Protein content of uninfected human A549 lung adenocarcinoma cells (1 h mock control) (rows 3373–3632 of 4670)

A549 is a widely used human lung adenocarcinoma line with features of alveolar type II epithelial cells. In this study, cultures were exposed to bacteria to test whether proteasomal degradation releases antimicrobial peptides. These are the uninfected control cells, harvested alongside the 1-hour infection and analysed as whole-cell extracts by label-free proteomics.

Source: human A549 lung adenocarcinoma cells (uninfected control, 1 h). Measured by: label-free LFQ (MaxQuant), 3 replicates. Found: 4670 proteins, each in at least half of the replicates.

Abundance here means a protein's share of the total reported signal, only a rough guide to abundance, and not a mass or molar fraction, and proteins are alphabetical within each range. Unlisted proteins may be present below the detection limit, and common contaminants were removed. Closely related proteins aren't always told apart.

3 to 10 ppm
{"gene name": "AACS", "name": "Acetoacetyl-CoA synthetase"}
{"gene name": "ABLIM1", "name": "Actin-binding LIM protein 1"}
{"gene name": "ABTB3", "name": "Ankyrin repeat- and BTB/POZ domain-containing protein 3"}
{"gene name": "ACBD6", "name": "Acyl-CoA-binding domain-containing protein 6"}
{"gene name": "ACYP1", "name": "Acylphosphatase-1"}
{"gene name": "ADGRE5", "name": "Adhesion G protein-coupled receptor E5"}
{"gene name": "AGFG2", "name": "Arf-GAP domain and FG repeat-containing protein 2"}
{"gene name": "ALDH6A1", "name": "Methylmalonate-semialdehyde/malonate-semialdehyde dehydrogenase [acylating], mitochondrial"}
{"gene name": "ALG13", "name": "UDP-N-acetylglucosamine transferase subunit ALG13"}
{"gene name": "ANKRD35", "name": "Ankyrin repeat domain-containing protein 35"}
{"gene name": "APOBEC3B", "name": "DNA dC->dU-editing enzyme APOBEC-3B"}
{"gene name": "APTX", "name": "Aprataxin"}
{"gene name": "ARHGEF7", "name": "Rho guanine nucleotide exchange factor 7"}
{"gene name": "ARIH2", "name": "E3 ubiquitin-protein ligase ARIH2"}
{"gene name": "ARL6IP1", "name": "ADP-ribosylation factor-like protein 6-interacting protein 1"}
{"gene name": "ARL6IP4", "name": "ADP-ribosylation factor-like protein 6-interacting protein 4"}
{"gene name": "ARL8A", "name": "ADP-ribosylation factor-like protein 8A"}
{"gene name": "ARMC10", "name": "Armadillo repeat-containing protein 10"}
{"gene name": "ARPC5L", "name": "Actin-related protein 2/3 complex subunit 5-like protein"}
{"gene name": "AURKB", "name": "Aurora kinase B"}
{"gene name": "AVEN", "name": "Cell death regulator Aven"}
{"gene name": "AXL", "name": "Tyrosine-protein kinase receptor UFO"}
{"gene name": "B3GAT3", "name": "Galactosylgalactosylxylosylprotein 3-beta-glucuronosyltransferase 3"}
{"gene name": "BAIAP2", "name": "BAR/IMD domain-containing adapter protein 2"}
{"gene name": "BCL2L13", "name": "Bcl-2-like protein 13"}
{"gene name": "C17orf75", "name": "Protein Njmu-R1"}
{"gene name": "C2CD5", "name": "C2 domain-containing protein 5"}
{"gene name": "CALCOCO2", "name": "Calcium-binding and coiled-coil domain-containing protein 2"}
{"gene name": "CAMK1D", "name": "Calcium/calmodulin-dependent protein kinase type 1D"}
{"gene name": "CCDC43", "name": "Coiled-coil domain-containing protein 43"}
{"gene name": "CCNB1", "name": "G2/mitotic-specific cyclin-B1"}
{"gene name": "CD47", "name": "Leukocyte surface antigen CD47"}
{"gene name": "CDK5RAP1", "name": "Mitochondrial tRNA methylthiotransferase CDK5RAP1"}
{"gene name": "CERS6", "name": "Ceramide synthase 6"}
{"gene name": "CETN2", "name": "Centrin-2"}
{"gene name": "CHM", "name": "Rab proteins geranylgeranyltransferase component A 1"}
{"gene name": "CHMP1A", "name": "Charged multivesicular body protein 1a"}
{"gene name": "CHUK", "name": "Inhibitor of nuclear factor kappa-B kinase subunit alpha"}
{"gene name": "CIAO2B", "name": "Cytosolic iron-sulfur assembly component 2B"}
{"gene name": "CKMT1A", "name": "Creatine kinase U-type, mitochondrial"}
{"gene name": "CLDN2", "name": "Claudin-2"}
{"gene name": "CLN3", "name": "Battenin"}
{"gene name": "CLPP", "name": "ATP-dependent Clp protease proteolytic subunit, mitochondrial"}
{"gene name": "CNOT10", "name": "CCR4-NOT transcription complex subunit 10"}
{"gene name": "COG5", "name": "Conserved oligomeric Golgi complex subunit 5"}
{"gene name": "COMMD2", "name": "COMM domain-containing protein 2"}
{"gene name": "COX7A2L", "name": "Cytochrome c oxidase subunit 7A2-like, mitochondrial"}
{"gene name": "CPSF4", "name": "Cleavage and polyadenylation specificity factor subunit 4"}
{"gene name": "CREB1/ATF1", "name": "Cyclic AMP-responsive element-binding protein 1"}
{"gene name": "CRLF3", "name": "Cytokine receptor-like factor 3"}
{"gene name": "CSNK1G1/CSNK1G3", "name": "Casein kinase I isoform gamma-1"}
{"gene name": "CUEDC1", "name": "CUE domain-containing protein 1"}
{"gene name": "CWC27", "name": "Spliceosome-associated protein CWC27 homolog"}
{"gene name": "CYFIP2", "name": "Cytoplasmic FMR1-interacting protein 2"}
{"gene name": "DCAF7", "name": "DDB1- and CUL4-associated factor 7"}
{"gene name": "DCK", "name": "Deoxycytidine kinase"}
{"gene name": "DCP1A", "name": "mRNA-decapping enzyme 1A"}
{"gene name": "DDAH1", "name": "N(G),N(G)-dimethylarginine dimethylaminohydrolase 1"}
{"gene name": "DDX55", "name": "ATP-dependent RNA helicase DDX55"}
{"gene name": "DNAJB6", "name": "DnaJ homolog subfamily B member 6"}
{"gene name": "DTX2", "name": "Probable E3 ubiquitin-protein ligase DTX2"}
{"gene name": "ECT2", "name": "Protein ECT2"}
{"gene name": "EIF1AD", "name": "Probable RNA-binding protein EIF1AD"}
{"gene name": "EMC10", "name": "ER membrane protein complex subunit 10"}
{"gene name": "ENDOD1", "name": "Endonuclease domain-containing 1 protein"}
{"gene name": "EPS15", "name": "Epidermal growth factor receptor substrate 15"}
{"gene name": "ERI3", "name": "ERI1 exoribonuclease 3"}
{"gene name": "FAM107B", "name": "Protein FAM107B"}
{"gene name": "FAM120C", "name": "Constitutive coactivator of PPAR-gamma-like protein 2"}
{"gene name": "FAM177A1", "name": "Protein FAM177A1"}
{"gene name": "FHIP2A", "name": "FHF complex subunit HOOK interacting protein 2A"}
{"gene name": "FHL1", "name": "Four and a half LIM domains protein 1"}
{"gene name": "FOXRED1", "name": "FAD-dependent oxidoreductase domain-containing protein 1"}
{"gene name": "FRA10AC1", "name": "Protein FRA10AC1"}
{"gene name": "FRG1", "name": "Protein FRG1"}
{"gene name": "FYCO1", "name": "FYVE and coiled-coil domain-containing protein 1"}
{"gene name": "GABPA", "name": "GA-binding protein alpha chain"}
{"gene name": "GADD45GIP1", "name": "Large ribosomal subunit protein mL64"}
{"gene name": "GAK", "name": "Cyclin-G-associated kinase"}
{"gene name": "GALNT10", "name": "Polypeptide N-acetylgalactosaminyltransferase 10"}
{"gene name": "GALNT14", "name": "Polypeptide N-acetylgalactosaminyltransferase 14"}
{"gene name": "GALNT4", "name": "Polypeptide N-acetylgalactosaminyltransferase 4"}
{"gene name": "GAMT", "name": "Guanidinoacetate N-methyltransferase"}
{"gene name": "GATD1", "name": "Glutamine amidotransferase-like class 1 domain-containing protein 1"}
{"gene name": "GFPT2", "name": "Glutamine--fructose-6-phosphate aminotransferase [isomerizing] 2"}
{"gene name": "GINS1", "name": "DNA replication complex GINS protein PSF1"}
{"gene name": "GOLM2", "name": "Protein GOLM2"}
{"gene name": "GRIPAP1", "name": "GRIP1-associated protein 1"}
{"gene name": "GYS1", "name": "Glycogen [starch] synthase, muscle"}
{"gene name": "HAX1", "name": "HCLS1-associated protein X-1"}
{"gene name": "HEATR3", "name": "HEAT repeat-containing protein 3"}
{"gene name": "HEATR5B", "name": "HEAT repeat-containing protein 5B"}
{"gene name": "HECTD3", "name": "E3 ubiquitin-protein ligase HECTD3"}
{"gene name": "HIKESHI", "name": "Protein Hikeshi"}
{"gene name": "HLA-B", "name": "HLA class I histocompatibility antigen, B alpha chain"}
{"gene name": "HLA-C", "name": "HLA class I histocompatibility antigen, C alpha chain"}
{"gene name": "HMGN1", "name": "Non-histone chromosomal protein HMG-14"}
{"gene name": "HOOK3", "name": "Protein Hook homolog 3"}
{"gene name": "HSPA13", "name": "Heat shock 70 kDa protein 13"}
{"gene name": "IBTK", "name": "Inhibitor of Bruton tyrosine kinase"}
{"gene name": "ICMT", "name": "Protein-S-isoprenylcysteine O-methyltransferase"}
{"gene name": "IFT81", "name": "Intraflagellar transport protein 81 homolog"}
{"gene name": "IGF1R", "name": "Insulin-like growth factor 1 receptor"}
{"gene name": "INPP5K", "name": "Inositol polyphosphate 5-phosphatase K"}
{"gene name": "INTS1", "name": "Integrator complex subunit 1"}
{"gene name": "INTS11", "name": "Integrator complex subunit 11"}
{"gene name": "ISOC2", "name": "Isochorismatase domain-containing protein 2"}
{"gene name": "ISYNA1", "name": "Inositol-3-phosphate synthase 1"}
{"gene name": "ITSN2", "name": "Intersectin-2"}
{"gene name": "IVNS1ABP", "name": "Influenza virus NS1A-binding protein"}
{"gene name": "KANK2", "name": "KN motif and ankyrin repeat domain-containing protein 2"}
{"gene name": "KDSR", "name": "3-ketodihydrosphingosine reductase"}
{"gene name": "KIF3A", "name": "Kinesin-like protein KIF3A"}
{"gene name": "KLHDC4", "name": "Kelch domain-containing protein 4"}
{"gene name": "LEMD3", "name": "Inner nuclear membrane protein Man1"}
{"gene name": "LGMN", "name": "Legumain"}
{"gene name": "LIMD1", "name": "LIM domain-containing protein 1"}
{"gene name": "LSM8", "name": "U6 snRNA-associated Sm-like protein LSm8"}
{"gene name": "LTV1", "name": "Protein LTV1 homolog"}
{"gene name": "MCCC1", "name": "Methylcrotonoyl-CoA carboxylase subunit alpha, mitochondrial"}
{"gene name": "MEAF6", "name": "Chromatin modification-related protein MEAF6"}
{"gene name": "MGME1", "name": "Mitochondrial genome maintenance exonuclease 1"}
{"gene name": "MIEN1", "name": "Migration and invasion enhancer 1"}
{"gene name": "MLKL", "name": "Mixed lineage kinase domain-like protein"}
{"gene name": "MMAB", "name": "Corrinoid adenosyltransferase MMAB"}
{"gene name": "MPZL1", "name": "Myelin protein zero-like protein 1"}
{"gene name": "MRPL18", "name": "Large ribosomal subunit protein uL18m"}
{"gene name": "MRPL42", "name": "Large ribosomal subunit protein mL42"}
{"gene name": "MRPL49", "name": "Large ribosomal subunit protein mL49"}
{"gene name": "MRPS15", "name": "Small ribosomal subunit protein uS15m"}
{"gene name": "MRPS24", "name": "Small ribosomal subunit protein uS3m"}
{"gene name": "MRPS28", "name": "Small ribosomal subunit protein bS1m"}
{"gene name": "MRPS33", "name": "Small ribosomal subunit protein mS33"}
{"gene name": "MTIF2", "name": "Translation initiation factor IF-2, mitochondrial"}
{"gene name": "MVD", "name": "Diphosphomevalonate decarboxylase"}
{"gene name": "MYO19", "name": "Unconventional myosin-XIX"}
{"gene name": "NAA20", "name": "N-alpha-acetyltransferase 20"}
{"gene name": "NAA35", "name": "N-alpha-acetyltransferase 35, NatC auxiliary subunit"}
{"gene name": "NDUFA5", "name": "NADH dehydrogenase [ubiquinone] 1 alpha subcomplex subunit 5"}
{"gene name": "NDUFAF4", "name": "NADH dehydrogenase [ubiquinone] 1 alpha subcomplex assembly factor 4"}
{"gene name": "NECAP2", "name": "Adaptin ear-binding coat-associated protein 2"}
{"gene name": "NEDD1", "name": "Protein NEDD1"}
{"gene name": "NELFA", "name": "Negative elongation factor A"}
{"gene name": "NELFE", "name": "Negative elongation factor E"}
{"gene name": "NFKB1", "name": "Nuclear factor NF-kappa-B p105 subunit"}
{"gene name": "NFYC", "name": "Nuclear transcription factor Y subunit gamma"}
{"gene name": "NMT2", "name": "Glycylpeptide N-tetradecanoyltransferase 2"}
{"gene name": "NOA1", "name": "Nitric oxide-associated protein 1"}
{"gene name": "NOM1", "name": "Nucleolar MIF4G domain-containing protein 1"}
{"gene name": "NRAS", "name": "GTPase NRas"}
{"gene name": "NSMCE2", "name": "E3 SUMO-protein ligase NSE2"}
{"gene name": "NT5DC2", "name": "5'-nucleotidase domain-containing protein 2"}
{"gene name": "NUB1", "name": "NEDD8 ultimate buster 1"}
{"gene name": "NUDT15", "name": "Nucleotide triphosphate diphosphatase NUDT15"}
{"gene name": "ORC2", "name": "Origin recognition complex subunit 2"}
{"gene name": "PACS1", "name": "Phosphofurin acidic cluster sorting protein 1"}
{"gene name": "PCLAF", "name": "PCNA-associated factor"}
{"gene name": "PDE6D", "name": "Retinal rod rhodopsin-sensitive cGMP 3',5'-cyclic phosphodiesterase subunit delta"}
{"gene name": "PEA15", "name": "Astrocytic phosphoprotein PEA-15"}
{"gene name": "PFDN4", "name": "Prefoldin subunit 4"}
{"gene name": "PHKA1", "name": "Phosphorylase b kinase regulatory subunit alpha, skeletal muscle isoform"}
{"gene name": "PIGU", "name": "GPI-anchor transamidase component PIGU"}
{"gene name": "PITHD1", "name": "PITH domain-containing protein 1"}
{"gene name": "PLSCR1", "name": "Phospholipid scramblase 1"}
{"gene name": "PODXL", "name": "Podocalyxin"}
{"gene name": "POLR1F", "name": "DNA-directed RNA polymerase I subunit RPA43"}
{"gene name": "POLR3A", "name": "DNA-directed RNA polymerase III subunit RPC1"}
{"gene name": "POP4", "name": "Ribonuclease P protein subunit p29"}
{"gene name": "PPHLN1", "name": "Periphilin-1"}
{"gene name": "PPIL4", "name": "Peptidyl-prolyl cis-trans isomerase-like 4"}
{"gene name": "PRKAB1", "name": "5'-AMP-activated protein kinase subunit beta-1"}
{"gene name": "PRKACB", "name": "cAMP-dependent protein kinase catalytic subunit beta"}
{"gene name": "PRNP", "name": "Major prion protein"}
{"gene name": "PSEN1", "name": "Presenilin-1"}
{"gene name": "PSMG3", "name": "Proteasome assembly chaperone 3"}
{"gene name": "PTPN2", "name": "Tyrosine-protein phosphatase non-receptor type 2"}
{"gene name": "PTPN9", "name": "Tyrosine-protein phosphatase non-receptor type 9"}
{"gene name": "RAB11FIP1", "name": "Rab11 family-interacting protein 1"}
{"gene name": "RAB3B", "name": "Ras-related protein Rab-3B"}
{"gene name": "RAB6D/RAB6C", "name": "Ras-related protein Rab-6D"}
{"gene name": "RAD23A", "name": "UV excision repair protein RAD23 homolog A"}
{"gene name": "RAP1GAP", "name": "Rap1 GTPase-activating protein 1"}
{"gene name": "RASA1", "name": "Ras GTPase-activating protein 1"}
{"gene name": "RBFOX2/RBFOX1", "name": "RNA binding protein fox-1 homolog 2"}
{"gene name": "RBKS", "name": "Ribokinase"}
{"gene name": "RFT1", "name": "Man(5)GlcNAc(2)-PP-dolichol translocation protein RFT1"}
{"gene name": "RICTOR", "name": "Rapamycin-insensitive companion of mTOR"}
{"gene name": "RMDN3", "name": "Regulator of microtubule dynamics protein 3"}
{"gene name": "RNASEH2C", "name": "Ribonuclease H2 subunit C"}
{"gene name": "RNF13", "name": "E3 ubiquitin-protein ligase RNF13"}
{"gene name": "RNF170", "name": "E3 ubiquitin-protein ligase RNF170"}
{"gene name": "RNF2", "name": "E3 ubiquitin-protein ligase RING2"}
{"gene name": "RP2", "name": "Protein XRP2"}
{"gene name": "RPTOR", "name": "Regulatory-associated protein of mTOR"}
{"gene name": "RSL24D1", "name": "Probable ribosome biogenesis protein RLP24"}
{"gene name": "RXRB", "name": "Retinoic acid receptor RXR-beta"}
{"gene name": "SCO2", "name": "Protein SCO2 homolog, mitochondrial"}
{"gene name": "SDAD1", "name": "Protein SDA1 homolog"}
{"gene name": "SDF2", "name": "Stromal cell-derived factor 2"}
{"gene name": "SEC61G", "name": "Protein transport protein Sec61 subunit gamma"}
{"gene name": "SEPTIN6", "name": "Septin-6"}
{"gene name": "SHCBP1", "name": "SHC SH2 domain-binding protein 1"}
{"gene name": "SLC25A20", "name": "Mitochondrial carnitine/acylcarnitine carrier protein"}
{"gene name": "SLC44A1", "name": "Choline transporter-like protein 1"}
{"gene name": "SLC67A1", "name": "Solute carrier family 67 member A1"}
{"gene name": "SMC5", "name": "Structural maintenance of chromosomes protein 5"}
{"gene name": "SMG1", "name": "Serine/threonine-protein kinase SMG1"}
{"gene name": "SMG9", "name": "Nonsense-mediated mRNA decay factor SMG9"}
{"gene name": "SMYD3", "name": "Histone-lysine N-methyltransferase SMYD3"}
{"gene name": "SRP19", "name": "Signal recognition particle 19 kDa protein"}
{"gene name": "STK26", "name": "Serine/threonine-protein kinase 26"}
{"gene name": "STX7", "name": "Syntaxin-7"}
{"gene name": "SURF1", "name": "Surfeit locus protein 1"}
{"gene name": "SUZ12", "name": "Polycomb protein SUZ12"}
{"gene name": "SYNRG", "name": "Synergin gamma"}
{"gene name": "TAX1BP1", "name": "Tax1-binding protein 1"}
{"gene name": "TCAF1", "name": "TRPM8 channel-associated factor 1"}
{"gene name": "TCP11L1", "name": "T-complex protein 11-like protein 1"}
{"gene name": "THG1L", "name": "Probable tRNA(His) guanylyltransferase"}
{"gene name": "TLCD4", "name": "TLC domain-containing protein 4"}
{"gene name": "TM9SF1", "name": "Transmembrane 9 superfamily member 1"}
{"gene name": "TMEM245", "name": "Transmembrane protein 245"}
{"gene name": "TOM1", "name": "Target of Myb1 membrane trafficking protein"}
{"gene name": "TOMM22", "name": "Mitochondrial import receptor subunit TOM22 homolog"}
{"gene name": "TOX4", "name": "TOX high mobility group box family member 4"}
{"gene name": "TPBG", "name": "Trophoblast glycoprotein"}
{"gene name": "TPD52L1", "name": "Tumor protein D53"}
{"gene name": "TPMT", "name": "Thiopurine S-methyltransferase"}
{"gene name": "TPX2", "name": "Targeting protein for Xklp2"}
{"gene name": "TRAPPC1", "name": "Trafficking protein particle complex subunit 1"}
{"gene name": "TRAPPC4", "name": "Trafficking protein particle complex subunit 4"}
{"gene name": "TRIM4", "name": "E3 ubiquitin-protein ligase TRIM4"}
{"gene name": "TRIM56", "name": "E3 ubiquitin-protein ligase TRIM56"}
{"gene name": "TRIP11", "name": "Thyroid receptor-interacting protein 11"}
{"gene name": "TSR3", "name": "18S rRNA aminocarboxypropyltransferase"}
{"gene name": "TSSC4", "name": "U5 small nuclear ribonucleoprotein TSSC4"}
{"gene name": "TUBB1", "name": "Tubulin beta-1 chain"}
{"gene name": "TUSC3", "name": "Dolichyl-diphosphooligosaccharide--protein glycosyltransferase subunit TUSC3"}
{"gene name": "TUT7", "name": "Terminal uridylyltransferase 7"}
{"gene name": "TVP23C/TVP23B", "name": "Golgi apparatus membrane protein TVP23 homolog C"}
{"gene name": "TXLNG", "name": "Gamma-taxilin"}
{"gene name": "UAP1L1", "name": "UDP-N-acetylhexosamine pyrophosphorylase-like protein 1"}
{"gene name": "UBE2R2", "name": "Ubiquitin-conjugating enzyme E2 R2"}
{"gene name": "UFSP2", "name": "Ufm1-specific protease 2"}
{"gene name": "UNC119B", "name": "Protein unc-119 homolog B"}
{"gene name": "VIPAS39", "name": "Spermatogenesis-defective protein 39 homolog"}
{"gene name": "VMA21", "name": "Vacuolar ATPase assembly integral membrane protein VMA21"}
{"gene name": "VPS26C", "name": "Vacuolar protein sorting-associated protein 26C"}
{"gene name": "VPS33A", "name": "Vacuolar protein sorting-associated protein 33A"}
{"gene name": "WAC", "name": "WW domain-containing adapter protein with coiled-coil"}
{"gene name": "WAPL", "name": "Wings apart-like protein homolog"}
{"gene name": "WIPF2", "name": "WAS/WASL-interacting protein family member 2"}
{"gene name": "WTAP", "name": "Pre-mRNA-splicing regulator WTAP"}
{"gene name": "XIAP", "name": "E3 ubiquitin-protein ligase XIAP"}
{"gene name": "XPC", "name": "DNA repair protein complementing XP-C cells"}
{"gene name": "XRCC4", "name": "DNA repair protein XRCC4"}
{"gene name": "YAP1", "name": "Transcriptional coactivator YAP1"}
{"gene name": "YIPF3", "name": "Protein YIPF3"}
{"gene name": "ZFAND6", "name": "AN1-type zinc finger protein 6"}
{"gene name": "ZWILCH", "name": "Protein zwilch homolog"}